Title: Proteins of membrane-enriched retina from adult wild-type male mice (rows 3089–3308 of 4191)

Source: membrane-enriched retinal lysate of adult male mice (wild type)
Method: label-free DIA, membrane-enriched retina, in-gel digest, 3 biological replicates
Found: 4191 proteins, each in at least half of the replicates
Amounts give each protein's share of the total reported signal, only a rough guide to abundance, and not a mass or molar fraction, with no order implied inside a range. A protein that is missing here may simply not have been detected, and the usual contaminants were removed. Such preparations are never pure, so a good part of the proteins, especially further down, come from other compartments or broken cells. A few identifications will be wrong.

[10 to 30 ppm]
ATP-binding cassette sub-family A member 7 (Abca7): annotated in: cell membrane and Golgi; Active breakpoint cluster region-related protein (Abr): annotated in: cell projection and dendritic spine; Golgi resident protein GCP60 (Acbd3): annotated in: Golgi and mitochondrion; Acyl-coenzyme A thioesterase 8 (Acot8): annotated in: peroxisome; Actin-like protein 6A (Actl6a): annotated in: nucleus; Disintegrin and metalloproteinase domain-containing protein 17 (Adam17): annotated in: cell membrane and secreted; Androglobin (Adgb): annotated in: cell projection and cilium; Adhesion G protein-coupled receptor A2 (Adgra2): annotated in: cell membrane and cell projection; Adhesion G protein-coupled receptor B1 (Adgrb1): annotated in: cell membrane and cell projection; Adhesion G protein-coupled receptor B2 (Adgrb2): annotated in: cell membrane and secreted; Aldehyde dehydrogenase family 16 member A1 (Aldh16a1); N-acetylglucosamine-6-phosphate deacetylase (Amdhd2).
Amyloid-beta precursor protein (App): annotated in: cell membrane and membrane; ADP-ribosylation factor 4 (Arf4): annotated in: Golgi and membrane; Rho GTPase-activating protein 23 (Arhgap23); Rho guanine nucleotide exchange factor 9 (Arhgef9): annotated in: cytoplasm and postsynaptic density; Tether containing UBX domain for GLUT4 (Aspscr1): annotated in: endomembrane system and endoplasmic reticulum; Attractin-like protein 1 (Atrnl1): annotated in: cell membrane; Ataxin-10 (Atxn10): annotated in: cytoplasm and perinuclear region; UPF0696 protein C11orf68 homolog (Bles03); BLOC-1-related complex subunit 6 (Borcs6): annotated in: lysosome; BTB/POZ domain-containing protein 8 (Btbd8): annotated in: cell projection and axon; eIF5-mimic protein 2 (Bzw1); Voltage-dependent T-type calcium channel subunit alpha-1H (Cacna1h): annotated in: cell membrane.
Caspase recruitment domain-containing protein 19 (Card19): annotated in: endoplasmic reticulum and mitochondrion; N-acetylneuraminate (7)9-O-acetyltransferase (Casd1): annotated in: Golgi; Coiled-coil domain-containing protein 92 (Ccdc92): annotated in: cytoplasm and cytoskeleton; Platelet glycoprotein 4 (Cd36): annotated in: cell membrane and apical cell membrane; Cyclin-dependent kinase 19 (Cdk19): annotated in: cytoplasm and perinuclear region; Centrosomal protein of 120 kDa (Cep120): annotated in: cytoplasm and cytoskeleton; Centrosomal protein of 170 kDa (Cep170): annotated in: cytoplasm and cytoskeleton; Choline O-acetyltransferase (Chat); Chromodomain-helicase-DNA-binding protein 4 (Chd4): annotated in: nucleus and cytoplasm; Citron Rho-interacting kinase (Cit): annotated in: cytoplasm; Clavesin-1 (Clvs1): annotated in: Golgi and early endosome membrane; C-Maf-inducing protein (Cmip): annotated in: nucleus and cytoplasm.
Cyclic nucleotide-gated channel alpha-3 (Cnga3): annotated in: cell membrane; Calponin-3 (Cnn3); CCR4-NOT transcription complex subunit 11 (Cnot11): annotated in: cytoplasm and nucleus; Contactin-2 (Cntn2): annotated in: cell membrane; Conserved oligomeric Golgi complex subunit 4 (Cog4): annotated in: cytoplasm and cytosol; Coilin (Coil): annotated in: nucleus and cajal body; Procollagen galactosyltransferase 2 (Colgalt2): annotated in: endoplasmic reticulum; Coatomer subunit epsilon (Cope): annotated in: cytoplasm and Golgi; Atypical kinase COQ8B, mitochondrial (Coq8b): annotated in: mitochondrion and cytoplasm; Carboxypeptidase A4 (Cpa4): annotated in: secreted; Cone-rod homeobox protein (Crx): annotated in: nucleus; Cysteine and glycine-rich protein 1 (Csrp1): annotated in: nucleus.
Cytochrome P450 2S1 (Cyp2s1): annotated in: endoplasmic reticulum and microsome membrane; Netrin receptor DCC (Dcc): annotated in: membrane; Protein DDI1 homolog 2 (Ddi2): annotated in: cytoplasm and cytosol; DENN domain-containing protein 4B (Dennd4b): annotated in: Golgi; Disks large-associated protein 4 (Dlgap4): annotated in: membrane; ATP synthase subunit s, mitochondrial (Dmac2l): annotated in: mitochondrion; DnaJ homolog subfamily A member 1 (Dnaja1): annotated in: membrane and cytoplasm; DnaJ homolog subfamily B member 4 (Dnajb4): annotated in: cytoplasm and cell membrane; Dual specificity tyrosine-phosphorylation-regulated kinase 1A (Dyrk1a): annotated in: nucleus; EH domain-containing protein 1 (Ehd1): annotated in: recycling endosome membrane and early endosome membrane; Eukaryotic translation initiation factor 2 subunit 2 (Eif2s2): annotated in: cytoplasm and cytosol; Eukaryotic translation initiation factor 3 subunit J-A (Eif3j1/Eif3j2): annotated in: cytoplasm.
Ectonucleoside triphosphate diphosphohydrolase 3 (Entpd3): annotated in: cell membrane; Epidermal growth factor receptor substrate 15 (Eps15): annotated in: cytoplasm and cell membrane; Epidermal growth factor receptor kinase substrate 8 (Eps8): annotated in: cytoplasm and cell cortex; Endoplasmic reticulum-Golgi intermediate compartment protein 2 (Ergic2): annotated in: endoplasmic reticulum and Golgi; Endoplasmic reticulum lectin 1 (Erlec1): annotated in: endoplasmic reticulum; Exocyst complex component 1 (Exoc1): annotated in: midbody and midbody ring; Exosome complex component RRP46 (Exosc5): annotated in: nucleus and nucleolus; Exosome complex exonuclease RRP42 (Exosc7): annotated in: nucleus and nucleolus; Exostosin-like 2 (Extl2): annotated in: endoplasmic reticulum; Exostosin-like 3 (Extl3): annotated in: endoplasmic reticulum and Golgi; Oxaloacetate tautomerase FAHD1, mitochondrial (Fahd1): annotated in: mitochondrion and cytoplasm; Protein FAM114A2 (Fam114a2).
F-box only protein 38 (Fbxo38): annotated in: cytoplasm and cytosol; Squalene synthase (Fdft1): annotated in: endoplasmic reticulum; Glutamine--fructose-6-phosphate aminotransferase [isomerizing] 1 (Gfpt1); GDP-L-fucose synthase (Gfus); GRB10-interacting GYF protein 2 (Gigyf2); PDZ domain-containing protein GIPC1 (Gipc1): annotated in: cytoplasm and membrane; Gap junction delta-2 protein (Gjd2): annotated in: cell membrane and cell junction; Glycine receptor subunit beta (Glrb): annotated in: postsynaptic cell membrane and synapse; Golgin subfamily A member 1 (Golga1): annotated in: Golgi and cytoplasmic vesicle; Glycerol-3-phosphate acyltransferase 1, mitochondrial (Gpam): annotated in: mitochondrion; Phosphatidylinositol-glycan-specific phospholipase D (Gpld1): annotated in: secreted; G-protein coupled receptor-associated sorting protein 1 (Gprasp1): annotated in: cytoplasm.
Glutamate receptor ionotropic, delta-1 (Grid1): annotated in: postsynaptic cell membrane; H-2 class I histocompatibility antigen, D-B alpha chain (H2-D1): annotated in: membrane; Haloacid dehalogenase-like hydrolase domain-containing 5 (Hdhd5); Homer protein homolog 1 (Homer1): annotated in: cytoplasm and postsynaptic density; Protein Hook homolog 1 (Hook1): annotated in: cytoplasm and cytoskeleton; Immunoglobulin superfamily member 3 (Igsf3): annotated in: membrane; Inhibitor of nuclear factor kappa-B kinase-interacting protein (Ikbip): annotated in: endoplasmic reticulum; IQ calmodulin-binding motif-containing protein 1 (Iqcb1): annotated in: cytoplasm and cytoskeleton; Isochorismatase domain-containing protein 1 (Isoc1); Inosine triphosphate pyrophosphatase (Itpa): annotated in: cytoplasm; Voltage-gated potassium channel subunit beta-2 (Kcnab2): annotated in: cytoplasm and membrane; La-related protein 4B (Larp4b): annotated in: cytoplasm and cytosol.
Leucine-rich repeat and fibronectin type III domain-containing protein 1 (Lrfn1): annotated in: membrane and synapse; Leucine-rich repeat and transmembrane domain-containing protein 2 (Lrtm2): annotated in: membrane; Large subunit GTPase 1 homolog (Lsg1): annotated in: cytoplasm and endoplasmic reticulum; U6 snRNA-associated Sm-like protein LSm4 (Lsm4): annotated in: nucleus; Endoplasmic reticulum mannosyl-oligosaccharide 1,2-alpha-mannosidase (Man1b1): annotated in: endoplasmic reticulum; Serine/threonine-protein kinase MARK1 (Mark1): annotated in: cell membrane and cytoplasm; Methionine adenosyltransferase 2 subunit beta (Mat2b); Mediator of RNA polymerase II transcription subunit 14 (Med14): annotated in: nucleus; Membrane frizzled-related protein (Mfrp): annotated in: apical cell membrane; E3 ubiquitin-protein ligase MGRN1 (Mgrn1): annotated in: early endosome and cytoplasm; GATOR2 complex protein MIOS (Mios): annotated in: lysosome; Corrinoid adenosyltransferase MMAB (Mmab): annotated in: mitochondrion.
Large ribosomal subunit protein bL28m (Mrpl28): annotated in: mitochondrion; NADH-ubiquinone oxidoreductase chain 2 (mt-Nd2): annotated in: mitochondrion; Phosphatidylinositol-3,5-bisphosphate 3-phosphatase MTMR3 (Mtmr3): annotated in: cytoplasm and cytosol; Microsomal triglyceride transfer protein large subunit (Mttp): annotated in: endoplasmic reticulum and Golgi; Nuclear receptor corepressor 2 (Ncor2): annotated in: nucleus; Complex I intermediate-associated protein 30, mitochondrial (Ndufaf1): annotated in: mitochondrion; NADH dehydrogenase [ubiquinone] 1 alpha subcomplex assembly factor 4 (Ndufaf4): annotated in: mitochondrion and membrane; Arginine-hydroxylase NDUFAF5, mitochondrial (Ndufaf5): annotated in: mitochondrion; Neurofilament heavy polypeptide (Nefh): annotated in: cytoplasm and cytoskeleton; Serine/threonine-protein kinase Nek9 (Nek9): annotated in: cytoplasm and nucleus; NAD(P) transhydrogenase, mitochondrial (Nnt): annotated in: mitochondrion; Nucleolar protein 6 (Nol6): annotated in: nucleus and nucleolus.
RNA-binding protein Nova-1 (Nova1): annotated in: nucleus; RNA cytosine C(5)-methyltransferase NSUN2 (Nsun2): annotated in: nucleus and nucleolus; Netrin-G1 (Ntng1): annotated in: cell membrane; BDNF/NT-3 growth factors receptor (Ntrk2): annotated in: cell membrane and endosome membrane; NT-3 growth factor receptor (Ntrk3): annotated in: membrane; Nuclear pore complex protein Nup98-Nup96 (Nup98): annotated in: nucleus and nuclear pore complex; Protein odr-4 homolog (Odr4): annotated in: membrane; Oxysterol-binding protein-related protein 9 (Osbpl9): annotated in: late endosome membrane and Golgi; Transmembrane prolyl 4-hydroxylase (P4htm): annotated in: endoplasmic reticulum; Serine/threonine-protein kinase PAK 3 (Pak3): annotated in: cytoplasm; Peptidyl-glycine alpha-amidating monooxygenase (Pam): annotated in: cytoplasmic vesicle and secretory vesicle membrane; Protocadherin alpha-4 (Pcdha4/Pcdha7): annotated in: cell membrane.
Protocadherin gamma-A4 (Pcdhga4): annotated in: cell membrane; Dual specificity calcium/calmodulin-dependent 3',5'-cyclic nucleotide phosphodiesterase 1B (Pde1b): annotated in: cytoplasm and cytosol; 3',5'-cyclic-AMP phosphodiesterase 4D (Pde4d): annotated in: cytoplasm and membrane; Sister chromatid cohesion protein PDS5 homolog B (Pds5b): annotated in: nucleus; Peflin (Pef1): annotated in: cytoplasm and endoplasmic reticulum; GPI-anchor transamidase (Pigk): annotated in: endoplasmic reticulum; 1-phosphatidylinositol 3-phosphate 5-kinase (Pikfyve): annotated in: endosome membrane and early endosome membrane; Type 2 phosphatidylinositol 4,5-bisphosphate 4-phosphatase (Pip4p2): annotated in: late endosome membrane and lysosome; Perilipin-4 (Plin4): annotated in: cell membrane and cytoplasm; Multifunctional procollagen lysine hydroxylase and glycosyltransferase LH3 (Plod3): annotated in: rough endoplasmic reticulum and endoplasmic reticulum; Pyridoxal phosphate homeostasis protein (Plpbp); Phospholipid phosphatase 2 (Plpp2): annotated in: membrane and cell membrane.
Phospholipid transfer protein (Pltp): annotated in: secreted and nucleus; Plexin domain-containing protein 2 (Plxdc2): annotated in: membrane; GDP-fucose protein O-fucosyltransferase 2 (Pofut2): annotated in: endoplasmic reticulum and Golgi; Peptidyl-prolyl cis-trans isomerase G (Ppig): annotated in: nucleus; Neurabin-2 (Ppp1r9b): annotated in: cytoplasm and cytoskeleton; Serine/threonine-protein phosphatase 6 regulatory subunit 3 (Ppp6r3): annotated in: cytoplasm and nucleus; Prostacyclin synthase (Ptgis): annotated in: endoplasmic reticulum; Pumilio homolog 2 (Pum2): annotated in: cytoplasm and cytoplasmic granule; UPF0598 protein C8orf82 homolog (Q8VE95); Sulfhydryl oxidase 2 (Qsox2): annotated in: membrane; Ras-related protein Rab-23 (Rab23): annotated in: cell membrane and cytoplasm; Ras-related protein Rab-4A (Rab4a): annotated in: membrane and cytoplasm.
Rab GTPase-binding effector protein 1 (Rabep1): annotated in: cytoplasm and early endosome; Rab GTPase-activating protein 1 (Rabgap1): annotated in: cytoplasm and cytosol; Ral GTPase-activating protein subunit alpha-1 (Ralgapa1): annotated in: cytoplasm and nucleus; Ral GTPase-activating protein subunit beta (Ralgapb); Ran-binding protein 6 (Ranbp6): annotated in: cytoplasm and nucleus; Ras-related protein Rap-1b (Rap1b): annotated in: cell membrane and cytoplasm; Rap guanine nucleotide exchange factor 4 (Rapgef4): annotated in: cytoplasm and membrane; Probable RNA-binding protein 19 (Rbm19): annotated in: nucleus and nucleolus; Regulator of chromosome condensation (Rcc1): annotated in: nucleus and chromosome; Receptor expression-enhancing protein 2 (Reep2): annotated in: membrane; Receptor expression-enhancing protein 5 (Reep5): annotated in: endoplasmic reticulum and sarcoplasmic reticulum membrane; Raftlin-2 (Rftn2): annotated in: cell membrane.
Regulator of G-protein signaling 7 (Rgs7): annotated in: cytoplasm and cytosol; E3 ubiquitin-protein ligase RNF14 (Rnf14): annotated in: cytoplasm and nucleus; Ribonuclease P protein subunit p30 (Rpp30): annotated in: nucleus and nucleolus; Sphingosine 1-phosphate receptor 1 (S1pr1): annotated in: cell membrane and endosome; Sec1 family domain-containing protein 2 (Scfd2); SCY1-like protein 2 (Scyl2): annotated in: cytoplasmic vesicle and clathrin-coated vesicle; Protein sidekick-1 (Sdk1): annotated in: cell membrane and synapse; Protein transport protein Sec16A (Sec16a): annotated in: endoplasmic reticulum and Golgi; Translocation protein SEC62 (Sec62): annotated in: endoplasmic reticulum; Protein adenylyltransferase SelO, mitochondrial (Selenoo): annotated in: mitochondrion; Semaphorin-4G (Sema4g): annotated in: cell membrane; Band 3 anion transport protein (Slc4a1): annotated in: cell membrane and basolateral cell membrane.
Sodium-dependent multivitamin transporter (Slc5a6): annotated in: cell membrane and apical cell membrane; Sodium/hydrogen exchanger 7 (Slc9a7): annotated in: Golgi and recycling endosome membrane; Solute carrier organic anion transporter family member 4A1 (Slco4a1): annotated in: cell membrane; SWI/SNF-related matrix-associated actin-dependent regulator of chromatin subfamily A member 5 (Smarca5): annotated in: nucleus and chromosome; Sphingomyelin phosphodiesterase (Smpd1): annotated in: lysosome and lipid droplet; Alpha-1-syntrophin (Snta1): annotated in: cell membrane and sarcolemma; Sorting nexin-6 (Snx6): annotated in: early endosome membrane and cytoplasmic vesicle; Spartin (Spart): annotated in: cytoplasm and midbody; Protein spire homolog 1 (Spire1): annotated in: cytoplasm and cytoskeleton; Cohesin subunit SA-1 (Stag1): annotated in: nucleus and chromosome; Signal transducer and activator of transcription 1 (Stat1): annotated in: cytoplasm and nucleus; Serine-threonine kinase receptor-associated protein (Strap): annotated in: cytoplasm and nucleus.
Syntaxin-binding protein 5-like (Stxbp5l): annotated in: cytoplasm and cell membrane; Surfeit locus protein 1 (Surf1): annotated in: mitochondrion; Synergin gamma (Synrg): annotated in: cytoplasm and cytosol; Transcription initiation factor TFIID subunit 6 (Taf6): annotated in: nucleus; Serine/threonine-protein kinase TBK1 (Tbk1): annotated in: cytoplasm; Tectonic-2 (Tctn2): annotated in: membrane and cytoplasm; THO complex subunit 5 homolog (Thoc5): annotated in: nucleus and cytoplasm; Transmembrane protein 160 (Tmem160): annotated in: mitochondrion; Transmembrane protein 87A (Tmem87a): annotated in: cell membrane and Golgi; Protein O-mannosyl-transferase TMTC3 (Tmtc3): annotated in: membrane and endoplasmic reticulum; Traf2 and NCK-interacting protein kinase (Tnik): annotated in: nucleus and cytoplasm; Nucleoprotein TPR (Tpr): annotated in: nucleus and nuclear pore complex.
TraB domain-containing protein (Trabd); E3 ubiquitin-protein ligase TTC3 (Ttc3): annotated in: nucleus and cytoplasm; Tubulin alpha-8 chain (Tuba8): annotated in: cytoplasm and cytoskeleton; SUMO-conjugating enzyme UBC9 (Ube2i): annotated in: nucleus and cytoplasm; (E3-independent) E2 ubiquitin-conjugating enzyme UBE2O (Ube2o): annotated in: cytoplasm and nucleus; Ubiquitin conjugation factor E4 A (Ube4a): annotated in: cytoplasm; Uridine-cytidine kinase 1 (Uck1); Serine/threonine-protein kinase ULK3 (Ulk3): annotated in: cytoplasm; Protein unc-80 homolog (Unc80): annotated in: cell membrane and cell projection; Usherin (Ush2A): annotated in: cell projection and stereocilium membrane; Ubiquitin carboxyl-terminal hydrolase 19 (Usp19): annotated in: endoplasmic reticulum; Ubiquitin carboxyl-terminal hydrolase 4 (Usp4): annotated in: cytoplasm and nucleus.
Vasorin (Vasn): annotated in: membrane; Tryptophan--tRNA ligase, mitochondrial (Wars2): annotated in: mitochondrion; WD repeat-containing protein 54 (Wdr54): annotated in: vesicle and cytoplasm; Protein YIPF3 (Yipf3): annotated in: cell membrane and Golgi.